## CENPT – Centromere protein T, Homo sapiens

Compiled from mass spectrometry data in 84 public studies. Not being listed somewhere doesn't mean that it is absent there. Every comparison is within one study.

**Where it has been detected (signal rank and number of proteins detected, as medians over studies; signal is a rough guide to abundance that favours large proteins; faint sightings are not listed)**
brain microvascular endothelial cells	#2100 of 4000 (1 study)
colon cancer cells	#3000 of 6100 (1 study)
Ramos cells	#3200 of 6600 (1 study)
CD4+ T cells	#3500 of 7700 (1 study)
OV231 cells	#3500 of 7200 (1 study)
cultured cancer cells	#3800 of 8300 (1 study)
IMR-90 cells	#4000 of 8500 (1 study)
OV81.2 cells	#3700 of 7200 (1 study)
PEO1 cells	#3500 of 6300 (1 study)
K562 cells	#3700 of 6900 (2 studies, 3200 to 4200)
SEM cells	#4000 of 8100 (1 study)
Jurkat cells	#4000 of 7700 (1 study)
VL-17A cells	#3500 of 6100 (1 study)
Flp-In T-REx 293 cells	#4200 of 8300 (1 study)
SK-MEL-239 cells	#3200 of 4700 (1 study)
T-ALL cells	#4100 of 7500 (1 study)
fibroblasts	#4100 of 7600 (1 study)
SW480 cells	#4400 of 8500 (1 study)
D283 Med cells	#4700 of 9600 (1 study)
OVCAR-3 cells	#4200 of 7300 (1 study)
JJN-3 cells	#4700 of 8400 (1 study)
colorectal tumor	#5100 of 10000 (1 study)
lentoid bodies	#4800 of 8700 (1 study)
MDA-MB-468 cells	#5400 of 11000 (1 study)
MIA PaCa-2 cells	#4800 of 8600 (1 study)
HCT116 cells	#5000 of 9000 (2 studies, 2600 to 7500)
SW620 cells	#4500 of 7200 (1 study)
LS1034 cells	#4700 of 7900 (1 study)
HEK293 cells	#5000 of 8800 (6 studies, 4600 to 6600)
PANC-1 cells	#4800 of 7800 (1 study)
NCI-H929 cells	#5100 of 8500 (1 study)
U2OS cells	#5000 of 8000 (1 study)
MD55A3 cells	#4900 of 7700 (1 study)
RKO cells	#4700 of 7000 (1 study)
OCI-Ly1 cells	#5000 of 7900 (1 study)
cancer cell lines	#4900 of 7300 (1 study)
prostate cancer cells	#5800 of 9600 (1 study)
A549 cells	#5500 of 8100 (2 studies, 5200 to 5700)
KYSE-270 cells	#5600 of 8300 (1 study)
aortic endothelial cells	#5800 of 8600 (1 study)
HaCaT cells	#5700 of 8400 (1 study)
HEK293T cells	#5800 of 8500 (6 studies, 2300 to 6700)
Merkel cell carcinoma xenograft tumor (Homo sapiens with Mus musculus)	#6600 of 11000 (1 study)
lung endothelial cells	#5900 of 8500 (1 study)
T-REx-293 cells	#6200 of 8900 (1 study)
SH-SY5Y cells	#6400 of 9400 (1 study)
1321N1 cells	#6900 of 11000 (1 study)
LS180 cells	#7000 of 11000 (1 study)
SK-MEL-28 cells	#7100 of 11000 (1 study)
iPSC-derived cardiomyocytes	#7500 of 11000 (1 study)

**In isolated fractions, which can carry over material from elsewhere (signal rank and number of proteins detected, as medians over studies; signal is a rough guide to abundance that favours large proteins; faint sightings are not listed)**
U2OS cells, chromatin	#1200 of 4400 (2 studies, 920 to 1500)

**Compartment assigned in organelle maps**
nucleus, including nucleolus	HCC827 cells, U251 cells
chromatin	U2OS cells

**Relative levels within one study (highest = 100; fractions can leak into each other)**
bone cancer cell lines 100, haematopoietic and lymphoid cancer cell lines 78, endometrium cancer cell lines 66, urinary tract cancer cells 66, down to kidney cancer cell lines 39
fractions of neural stem cells: nucleus 100, whole 40, cytosol 25

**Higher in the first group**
EBV infection (4 days) vs uninfected — primary B cells isolated from human peripheral blood and cultured — 2.5-fold (n=3)
EBV infection (7 days) vs uninfected — primary B cells isolated from human peripheral blood and cultured — 2.8-fold (n=3)
EBV infection (14 days) vs uninfected — primary B cells isolated from human peripheral blood and cultured — 2.6-fold (n=3)
EBV infection (28 days) vs uninfected — primary B cells isolated from human peripheral blood and cultured — 2.3-fold (n=3)
late basophilic stage vs proerythroblast/early basophilic stage — FACS-sorted erythroid cells from in vitro differentiation of human CD34+ hematopoietic stem and progenitor cells — 1.6-fold (n=4)
chronic heat stress 39 °C for 1 day vs 37 °C, wild type — human HEK293T cells — 1.5-fold (n=3)
chronic heat stress 39 °C for 1 day vs 37 °C, Hsp90α knockout — human HEK293T cells — 1.5-fold (n=3)
MG132 vs DMSO in complete medium — human HEK293T cells — 1.5-fold (n=4)
MG132 vs DMSO in cysteine-free medium — human HEK293T cells — 1.6-fold (n=4)
MLN4924 vs DMSO in cysteine-free medium — human HEK293T cells — 1.5-fold (n=4)
MG132 (from 2 h after infection) vs no MG132, in vaccinia virus infection at 12 h — human HFFF-TERT fibroblasts — 1.3-fold (n=3)
8 uM Bortezomib (4 h) vs untreated, proliferative cells — human IMR90 lung fibroblasts — 1.8-fold (n=4)
8 uM Bortezomib (4 h) vs untreated, senescent cells — human IMR90 lung fibroblasts — 2.1-fold (n=4)
day 2 vs day 0 of neuronal differentiation — H9 human embryonic stem cells differentiating into induced neurons by NGN2 induction — 1.4-fold (n=2)
squamous cell carcinoma vs adenocarcinoma — early-stage non-small cell lung cancer tumours — 1.4-fold (n=32)
large cell neuroendocrine carcinoma vs adenocarcinoma — early-stage non-small cell lung cancer tumours — 1.8-fold (n=10)
IFNγ (250 U/ml, 48 h) vs untreated — human MD55A3 melanoma cells — 5.5-fold (n=2)
3 nM carfilzomib (16 h) vs DMSO — human OPM2 multiple myeloma cells — 1.3-fold (n=3)
H2O2 (60 min) vs untreated — chromatin fraction of human U2OS cells — 1.9-fold (n=4)

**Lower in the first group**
6 Gy irradiation (48 h) vs untreated, in PBRM1 knockout cells — human 1BR3-hTERT immortalized fibroblasts — 2.5-fold (n=2)
PeS-9 (4 µM, 48 h) vs DMSO vehicle — human 22Rv1 prostate cancer cells — quantified only in DMSO 48 h (n=3)
riboflavin-deficient vs 1 µM riboflavin medium, 144 h — human A375 melanoma cells — 1.7-fold (n=5)
doxycycline-induced EWSR1-FLI1 knockdown vs untreated — human A673 Ewing sarcoma cells with doxycycline-inducible EWSR1-FLI1 shRNA — 3.9-fold (n=3)
omipalisib vs DMSO — CT5-3hTERT cancer-associated fibroblast spheroids — 3.1-fold (n=3)
5 µM FRB44 vs untreated — patient-derived GNS166 glioma stem cells cultured as adherent neural stem cell cultures — 2.3-fold (n=4)
5 µM FRB56 vs untreated — patient-derived GNS166 glioma stem cells cultured as adherent neural stem cell cultures — 1.7-fold (n=4)
CB039 (24 h) vs DMSO — human HCT-116 colon cancer cells — 2.2-fold (n=4)
CB093 (24 h) vs DMSO — human HCT-116 colon cancer cells — 1.9-fold (n=4)
cysteine-free medium vs complete medium (24 h) — human HEK293T cells — 1.8-fold (n=4)
replicative senescent vs proliferative, both ATP-supplemented — NP-40-insoluble fraction of human IMR90 lung fibroblasts — 1.8-fold (n=4)
DMAG-17 (3 days) vs untreated — proliferative early-passage human IMR90 lung fibroblasts — 1.7-fold (n=3)
replicative senescence vs proliferative cells — human IMR90 lung fibroblasts — 1.7-fold (n=4)
day 10 vs day 0 of neuronal differentiation — H9 human embryonic stem cells differentiating into induced neurons by NGN2 induction — 1.5-fold (n=2)
day 7 of neuronal induction vs undifferentiated iPSCs — human iPSC-derived cells carrying doxycycline-inducible NGN2, cultured feeder-free — quantified only in iPSC (n=3)
day 14 of neuronal induction vs undifferentiated iPSCs — human iPSC-derived cells carrying doxycycline-inducible NGN2, cultured feeder-free — quantified only in iPSC (n=3)
STARD7 shRNA knockdown vs control shRNA — human MCF7 breast cancer cells — 1.7-fold (n=3)
palbociclib (7 days) vs DMSO, in serum-containing medium — human MDA-MB-231 breast cancer cells — 1.6-fold (n=2)
palbociclib (7 days) vs DMSO, serum-free medium for the last 24 h — human MDA-MB-231 breast cancer cells — 1.5-fold (n=3)
IFN-γ (48 h) vs no IFN-γ, both with negative control siRNA — human NCI-H1944 lung adenocarcinoma cells — 1.4-fold (n=3)
IFN-γ (48 h) vs no IFN-γ, both with PTP4A1 siRNA — human NCI-H1944 lung adenocarcinoma cells — 1.4-fold (n=3)
5 uM brequinar (7 days) vs DMSO — human PaTu-8902 pancreatic cancer cells — 1.5-fold (n=3)
TA shRNA knockdown vs no knockdown, both with doxycycline for 9 days — human WaGa Merkel cell carcinoma cells — quantified only in control (n=3)

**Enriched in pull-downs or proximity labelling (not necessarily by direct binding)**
modified AMANZI A RNA pull-down vs sense control RNA pull-down — RNA pull-downs from nuclear extract of human cultured cells — quantified only in AMANZI A modified (n=3)
PLK1-3HA pull-down vs control pull-down — anti-HA pull-downs from human cultured cells arrested in mitosis with nocodazole and treated with BI-2536 — 16-fold (n=6)
tLT330-BirA*Flag pull-down vs BirA*Flag alone — streptavidin pull-downs from human HEK293 cells — 5.7-fold (n=3)

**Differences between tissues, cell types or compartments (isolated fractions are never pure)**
nucleus vs whole cell input — human neural stem cells — 2.4-fold higher (n=4)
nucleus vs cytosol — human neural stem cells — 3.8-fold higher (n=4)

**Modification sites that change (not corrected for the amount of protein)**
S160 phosphorylation (Q96BT3): 10% serum (10 min) vs untreated — human BT-474 cells — 16-fold higher (n=4)
S160 phosphorylation (Q96BT3): 10% serum (10 min) vs untreated — human cardiac myocytes (HCM) in culture — 18-fold higher (n=4)
S160 phosphorylation (Q96BT3): 10% serum (10 min) vs untreated — human DLD-1 cells — 8.9-fold higher (n=4)
S171 phosphorylation (Q96BT3): 10% serum (10 min) vs untreated — human DLD-1 cells — 9.9-fold higher (n=4)
S188 phosphorylation (Q96BT3): 10% serum (10 min) vs untreated — human HaCaT cells — 7.3-fold higher (n=4)
S345 phosphorylation (Q96BT3): copanlisib (24 h) vs vehicle control (24 h) — human pancreatic ductal adenocarcinoma cells — 1.8-fold lower (n=3)
S345 phosphorylation (Q96BT3): copanlisib plus subasumstat (24 h) vs vehicle control (24 h) — human pancreatic ductal adenocarcinoma cells — 1.8-fold lower (n=3)
S397 phosphorylation (Q96BT3): LB-100 (4 µM, 12 h) vs untreated — human SW-480 colorectal adenocarcinoma cells — 1.9-fold lower (n=4)
S47 phosphorylation (Q96BT3): 10% serum (10 min) vs untreated — human cardiac myocytes (HCM) in culture — 2.6-fold lower (n=4)
S47 phosphorylation (Q96BT3): orthochromatic stage vs polychromatophilic stage — FACS-sorted erythroid cells from in vitro differentiation of human CD34+ hematopoietic stem and progenitor cells — 3.8-fold lower (n=4)
S47 phosphorylation (Q96BT3): MRTX1257 (24 h) vs DMSO — human NCI-H358 lung cancer cells — 2.2-fold lower (n=4)
S47 phosphorylation (Q96BT3): PIM3 overexpression vs control — human liver cancer cells — 1.5-fold higher (n=3)
S47 phosphorylation (Q96BT3): MRTX1257 (24 h) vs DMSO — human MIA PaCa-2 pancreatic cancer cells — 2.4-fold lower (n=4)
S47 phosphorylation (Q96BT3): 10 µM L41 (72 h) vs untreated — human U251 glioblastoma cells — 1.6-fold higher (n=4)
S47 phosphorylation (Q96BT3): 10 µM ALGERNON (72 h) vs untreated — human U251 glioblastoma cells — 1.7-fold higher (n=4)
T27 phosphorylation (Q96BT3): MRTX1257 (24 h) vs DMSO — human MIA PaCa-2 pancreatic cancer cells — 1.4-fold lower (n=4)
T85 phosphorylation (Q96BT3): 10% serum (10 min) vs untreated — human MIA PaCa-2 cells — 8.2-fold lower (n=4)